Isolithocholic acid

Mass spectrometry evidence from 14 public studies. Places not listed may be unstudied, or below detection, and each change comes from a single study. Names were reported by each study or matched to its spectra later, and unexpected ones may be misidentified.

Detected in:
* feces (Homo sapiens); 4 studies
* blood serum (Homo sapiens); 3 studies
* feces (Mus musculus); 2 studies
* duodenum (Homo sapiens with microbial community); 1 study
* jejunum (Homo sapiens with microbial community); 1 study
* liver (Mus musculus); 1 study
* gut contents (Mus musculus); 1 study
* cecal contents (Mus musculus); 1 study
* cecal contents (Mus musculus with Lactiplantibacillus plantarum); 1 study
* feces (Mus musculus with Limosilactobacillus reuteri); 1 study
* feces (microbial community with Homo sapiens); 1 study

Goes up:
* centenarians vs elderly (85-89 years) — feces of healthy adult humans — 1.8x (n=108)

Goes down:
* cholelithiasis with Liver-Gallbladder Damp-Heat syndrome vs healthy — serum of adults with cholelithiasis vs serum of adults — 4.2x (n=28)
* 3% DSS vs PBS control — feces of 8-week-old male C57BL/6 mice — 3.5x (n=6)